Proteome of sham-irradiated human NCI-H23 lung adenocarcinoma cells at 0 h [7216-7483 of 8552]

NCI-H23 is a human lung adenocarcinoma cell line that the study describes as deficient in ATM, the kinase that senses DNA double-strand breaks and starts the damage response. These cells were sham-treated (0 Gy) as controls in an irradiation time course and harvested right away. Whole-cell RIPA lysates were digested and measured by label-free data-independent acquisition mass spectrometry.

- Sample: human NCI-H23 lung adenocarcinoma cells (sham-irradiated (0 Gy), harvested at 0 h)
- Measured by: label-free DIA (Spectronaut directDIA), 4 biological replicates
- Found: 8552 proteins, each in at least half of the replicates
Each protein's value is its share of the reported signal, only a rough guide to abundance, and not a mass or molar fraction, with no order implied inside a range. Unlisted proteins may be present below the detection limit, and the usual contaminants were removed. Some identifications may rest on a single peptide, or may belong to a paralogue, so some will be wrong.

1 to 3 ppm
- AASS – Alpha-aminoadipic semialdehyde synthase, mitochondrial
- ABL1 – Tyrosine-protein kinase ABL1
- ACBD4 – Acyl-CoA-binding domain-containing protein 4
- ACP6 – Lysophosphatidic acid phosphatase type 6
- ADAMTS12 – A disintegrin and metalloproteinase with thrombospondin motifs 12
- ADGRA3 – Adhesion G protein-coupled receptor A3
- ADGRE3 – Adhesion G protein-coupled receptor E3
- AGGF1 – Angiogenic factor with G patch and FHA domains 1
- ALAD – Delta-aminolevulinic acid dehydratase
- ALKBH6 – Probable RNA/DNA demethylase ALKBH6
- ALMS1 – Centrosome-associated protein ALMS1
- AMD1 – S-adenosylmethionine decarboxylase proenzyme
- ANKRD27 – Ankyrin repeat domain-containing protein 27
- ANKRD39 – Ankyrin repeat domain-containing protein 39
- ARHGAP18 – Rho GTPase-activating protein 18
- ARHGAP19 – Rho GTPase-activating protein 19
- ARHGAP26 – Rho GTPase-activating protein 26
- ATXN1 – Ataxin-1
- ATXN7L3 – Ataxin-7-like protein 3
- B4E1Z4 – Complement C2
- BCL2L11 – Bcl-2-like protein 11
- BCR – Breakpoint cluster region protein
- BEND3 – BEN domain-containing protein 3
- BLOC1S5 – Biogenesis of lysosome-related organelles complex 1 subunit 5
- BMP2K – BMP-2-inducible protein kinase
- BMP3 – Bone morphogenetic protein 3
- BRCA2 – Breast cancer type 2 susceptibility protein
- BRF1 – Transcription factor IIIB 90 kDa subunit
- BTG3 – Protein BTG3
- C15orf39 – Uncharacterized protein C15orf39
- C18orf21 – UPF0711 protein C18orf21
- C19orf53 – Leydig cell tumor 10 kDa protein homolog
- C9orf85 – Uncharacterized protein C9orf85
- CACUL1 – CDK2-associated and cullin domain-containing protein 1
- CAND2 – Cullin-associated NEDD8-dissociated protein 2
- CASC3 – Protein CASC3
- CBX6 – Chromobox protein homolog 6
- CCND2 – G1/S-specific cyclin-D2
- CCNQ – Cyclin-Q
- CD14 – Monocyte differentiation antigen CD14
- CD38 – ADP-ribosyl cyclase/cyclic ADP-ribose hydrolase 1
- CDAN1 – Codanin-1
- CDH4 – Cadherin-4
- CDK10 – Cyclin-dependent kinase 10
- CDK19 – Cyclin-dependent kinase 19
- CENPB – Major centromere autoantigen B
- CEP250 – Centrosome-associated protein CEP250
- CEP350 – Centrosome-associated protein 350
- CEP83 – Centrosomal protein of 83 kDa
- CFAP418 – Cilia- and flagella-associated protein 418
- CLSTN3 – Calsyntenin-3
- CNOT6 – CCR4-NOT transcription complex subunit 6
- COBLL1 – Cordon-bleu protein-like 1
- COL18A1 – Collagen alpha-1(XVIII) chain
- COL4A5 – Collagen alpha-5(IV) chain
- CPA1/CPB1 – Carboxypeptidase A1
- CPM – Carboxypeptidase M
- CPPED1 – Serine/threonine-protein phosphatase CPPED1
- CRACDL – CRACD-like protein
- CRH – Corticoliberin
- CSPG5 – Chondroitin sulfate proteoglycan 5
- CYB561 – Transmembrane ascorbate-dependent reductase CYB561
- CYBRD1 – Plasma membrane ascorbate-dependent reductase CYBRD1
- DGKH – Diacylglycerol kinase eta
- DHRSX – Polyprenol dehydrogenase
- DICER1 – Endoribonuclease Dicer
- DIXDC1 – Dixin
- DPH7 – Diphthine methyltransferase
- DSEL – Dermatan-sulfate epimerase-like protein
- DTL – Denticleless E3 ubiquitin protein ligase homolog
- EAPP – E2F-associated phosphoprotein
- EPGN – Epigen
- EPHX2 – Bifunctional epoxide hydrolase 2
- EPHX4 – Epoxide hydrolase 4
- EPM2AIP1 – EPM2A-interacting protein 1
- FAAP20 – Fanconi anemia core complex-associated protein 20
- FADS3 – Fatty acid desaturase 3
- FAM107B – Protein FAM107B
- FAM117B – Protein FAM117B
- FBLN1 – Fibulin-1
- FBXO2 – F-box only protein 2
- FBXO21 – F-box only protein 21
- FBXO3 – F-box only protein 3
- FBXO5 – F-box only protein 5
- FBXO7 – F-box only protein 7
- FKBP7 – Peptidyl-prolyl cis-trans isomerase FKBP7
- FLRT2 – Leucine-rich repeat transmembrane protein FLRT2
- FOS – Protein c-Fos
- FOXP4 – Forkhead box protein P4
- FPGT – Fucose-1-phosphate guanylyltransferase
- FSTL3 – Follistatin-related protein 3
- FTSJ1 – tRNA (cytidine(32)/guanosine(34)-2'-O)-methyltransferase
- FUNDC1 – FUN14 domain-containing protein 1
- GGNBP2 – Gametogenetin-binding protein 2
- GGPS1 – Geranylgeranyl pyrophosphate synthase
- GNB3 – G protein subunit beta 3
- GPR39 – G-protein coupled receptor 39
- GPSM2 – G-protein-signaling modulator 2
- GTF2E1 – General transcription factor IIE subunit 1
- HASPIN – Serine/threonine-protein kinase haspin
- HDAC7 – Histone deacetylase 7
- HEATR6 – HEAT repeat-containing protein 6
- HEMK2 – Methyltransferase HEMK2
- HIVEP1 – Zinc finger protein 40
- HOMER3 – Homer protein homolog 3
- HS6ST2 – Heparan-sulfate 6-O-sulfotransferase 2
- HSPA12A – Heat shock 70 kDa protein 12A
- IFT81 – Intraflagellar transport protein 81 homolog
- IL17RA – Interleukin-17 receptor A
- IMMP1L – Mitochondrial inner membrane protease subunit 1
- ING3 – Inhibitor of growth protein 3
- ING4 – Inhibitor of growth protein 4
- INPP5F – Phosphatidylinositide phosphatase SAC2
- INTS6L – Integrator complex subunit 6-like
- IRF2 – Interferon regulatory factor 2
- IRF9 – Interferon regulatory factor 9
- ITPKB – Inositol-trisphosphate 3-kinase B
- KANK1 – KN motif and ankyrin repeat domains 1
- KANSL2 – KAT8 regulatory NSL complex subunit 2
- KATNAL1 – Katanin p60 ATPase-containing subunit A-like 1
- KCNB1 – Potassium voltage-gated channel subfamily B member 1
- KCTD9 – BTB/POZ domain-containing protein KCTD9
- KIAA1549 – UPF0606 protein KIAA1549
- KLC1 – Kinesin light chain 1
- LAPTM4A – Lysosomal-associated transmembrane protein 4A
- LDB1 – LIM domain-binding protein 1
- LGALSL – Galectin-related protein
- LMTK2 – Serine/threonine-protein kinase LMTK2
- LRCH2 – Leucine-rich repeat and calponin homology domain-containing protein 2
- LRP11 – Low-density lipoprotein receptor-related protein 11
- LTBP4 – Latent-transforming growth factor beta-binding protein 4
- MAP4K2 – Mitogen-activated protein kinase kinase kinase kinase 2
- MARVELD1 – MARVEL domain-containing protein 1
- MBIP – MAP3K12-binding inhibitory protein 1
- MCFD2 – Multiple coagulation factor deficiency protein 2
- MCRIP2 – MAPK regulated corepressor interacting protein 2
- MEIOC – Meiosis-specific coiled-coil domain-containing protein MEIOC
- MIB1 – E3 ubiquitin-protein ligase MIB1
- MIS18BP1 – Mis18-binding protein 1
- MPP7 – MAGUK p55 subfamily member 7
- MSANTD4 – Myb/SANT-like DNA-binding domain-containing protein 4
- MTMR14 – Phosphatidylinositol-3,5-bisphosphate 3-phosphatase MTMR14
- MTMR3 – Phosphatidylinositol-3,5-bisphosphate 3-phosphatase MTMR3
- MTR – Methionine synthase
- MYO1E – Unconventional myosin-Ie
- MYOM1 – Myomesin-1
- NBDY – Negative regulator of P-body association
- NBEA – Neurobeachin
- NBR1 – Next to BRCA1 gene 1 protein
- NDRG2 – Protein NDRG2
- NPHP3 – Nephrocystin-3
- NR2C2AP – Nuclear receptor 2C2-associated protein
- NUDT15 – Nucleotide triphosphate diphosphatase NUDT15
- NUFIP1 – FMR1-interacting protein NUFIP1
- ODF2 – Outer dense fiber protein 2
- OSBPL1A – Oxysterol-binding protein-related protein 1
- OSCP1 – Protein OSCP1
- P2RX5 – P2X purinoceptor 5
- PAGR1 – PAXIP1-associated glutamate-rich protein 1
- PAN2 – PAN2-PAN3 deadenylation complex catalytic subunit PAN2
- PARP16 – Protein mono-ADP-ribosyltransferase PARP16
- PCDH9 – Protocadherin-9
- PCDHA8 – Protocadherin alpha-8
- PCNX3 – Pecanex-like protein 3
- PCYT2 – Ethanolamine-phosphate cytidylyltransferase
- PDPK1 – 3-phosphoinositide-dependent protein kinase 1
- PEX7 – Peroxisomal targeting signal 2 receptor
- PFKFB2 – 6-phosphofructo-2-kinase/fructose-2,6-bisphosphatase 2
- PIK3R2 – Phosphatidylinositol 3-kinase regulatory subunit beta
- PIKFYVE – 1-phosphatidylinositol 3-phosphate 5-kinase
- PKN1 – Serine/threonine-protein kinase N1
- PKNOX1 – Homeobox protein PKNOX1
- PLEKHF2 – Pleckstrin homology domain-containing family F member 2
- PLVAP – Plasmalemma vesicle-associated protein
- PPP1R12B – Protein phosphatase 1 regulatory subunit 12B
- PPRC1 – Peroxisome proliferator-activated receptor gamma coactivator-related protein 1
- PRKAB2 – 5'-AMP-activated protein kinase subunit beta-2
- PRKCB – Protein kinase C beta type
- PRPS1 – Ribose-phosphate pyrophosphokinase 1
- PRR14L – Protein PRR14L
- PRXL2B – Prostamide/prostaglandin F synthase
- PTPRD – Receptor-type tyrosine-protein phosphatase delta
- PTPRG – Receptor-type tyrosine-protein phosphatase gamma
- PTPRM – Receptor-type tyrosine-protein phosphatase mu
- PTPRS – Receptor-type tyrosine-protein phosphatase S
- PTTG1 – Securin
- RASSF1 – Ras association domain-containing protein 1
- REV1 – DNA repair protein REV1
- RFTN1 – Raftlin
- RFX7 – DNA-binding protein RFX7
- RIC1 – Guanine nucleotide exchange factor subunit RIC1
- RIGI – Antiviral innate immune response receptor RIG-I
- RIPK2 – Receptor-interacting serine/threonine-protein kinase 2
- RIPOR1 – Rho family-interacting cell polarization regulator 1
- RNF123 – E3 ubiquitin-protein ligase RNF123
- RPAP1 – RNA polymerase II-associated protein 1
- RUNX1 – Runt-related transcription factor 1
- SAMD4B – Protein Smaug homolog 2
- SARM1 – NAD(+) hydrolase SARM1
- SCAPER – S phase cyclin A-associated protein in the endoplasmic reticulum
- SCLY – Selenocysteine lyase
- SCRN2 – Secernin-2
- SDCBP2 – Syntenin-2
- SDHAF1 – Succinate dehydrogenase assembly factor 1, mitochondrial
- SDK2 – Protein sidekick-2
- SENP7 – Sentrin-specific protease 7
- SERINC5 – Serine incorporator 5
- SFXN5 – Sideroflexin-5
- SGMS2 – Phosphatidylcholine:ceramide cholinephosphotransferase 2
- SGO1 – Shugoshin 1
- SIRT7 – NAD-dependent protein deacetylase sirtuin-7
- SLC19A3 – Thiamine transporter 2
- SLC22A23 – Solute carrier family 22 member 23
- SLC25A18 – Mitochondrial glutamate carrier 2
- SLC29A3 – Equilibrative nucleoside transporter 3
- SLCO3A1 – Solute carrier organic anion transporter family member 3A1
- SNAP91 – Clathrin coat assembly protein AP180
- SNX7 – Sorting nexin-7
- SP110 – Sp110 nuclear body protein
- SPEM3 – Uncharacterized protein SPEM3
- SPRY1 – Protein sprouty homolog 1
- STARD13 – StAR-related lipid transfer protein 13
- STC1 – Stanniocalcin-1
- SUCO – SUN domain-containing ossification factor
- SYNPO2 – Synaptopodin-2
- TAF1C – TATA box-binding protein-associated factor RNA polymerase I subunit C
- TAF6L – TAF6-like RNA polymerase II p300/CBP-associated factor-associated factor 65 kDa subunit 6L
- TCAIM – T-cell activation inhibitor, mitochondrial
- TDRD1 – Tudor domain-containing protein 1
- TERF1 – Telomeric repeat-binding factor 1
- TGFBR2 – TGF-beta receptor type-2
- TJP2 – Tight junction protein 2
- TLR6 – Toll-like receptor 6
- TMBIM1 – Protein lifeguard 3
- TMEM120A – Transmembrane protein 120A
- TMEM131L – Transmembrane protein 131-like
- TMEM260 – Protein O-mannosyl-transferase TMEM260
- TNRC6C – Trinucleotide repeat-containing gene 6C protein
- TP73 – Tumor protein p73
- TPCN1 – Two pore channel protein 1
- TPGS1 – Tubulin polyglutamylase complex subunit 1
- TTC28 – Tetratricopeptide repeat protein 28
- UBAC1 – Ubiquitin-associated domain-containing protein 1
- ULK3 – Serine/threonine-protein kinase ULK3
- VAMP4 – Vesicle-associated membrane protein 4
- WDFY2 – WD repeat and FYVE domain-containing protein 2
- WDR37 – WD repeat-containing protein 37
- YEATS2 – YEATS domain-containing protein 2
- ZBTB5 – Zinc finger and BTB domain-containing protein 5
- ZBTB9 – Zinc finger and BTB domain-containing protein 9
- ZDHHC24 – Probable palmitoyltransferase ZDHHC24
- ZFP36L1 – mRNA decay activator protein ZFP36L1
- ZFP36L2 – mRNA decay activator protein ZFP36L2
- ZFP64 – Zinc finger protein 64
- ZFTRAF1 – Zinc finger TRAF-type-containing protein 1
- ZFYVE1 – Zinc finger FYVE domain-containing protein 1
- ZMYM6 – Zinc finger MYM-type protein 6
- ZNF106 – Zinc finger protein 106
- ZNF121 – Zinc finger protein 121
- ZNF219 – Zinc finger protein 219
- ZNF410 – Zinc finger protein 410
- ZNF462 – Zinc finger protein 462
- ZNF526 – Zinc finger protein 526
- ZNF532 – Zinc finger protein 532
- ZNF562 – Zinc finger protein 562
- ZNF595 – Zinc finger protein 595
- ZNF644 – Zinc finger protein 644
- ZNF81 – Zinc finger protein 81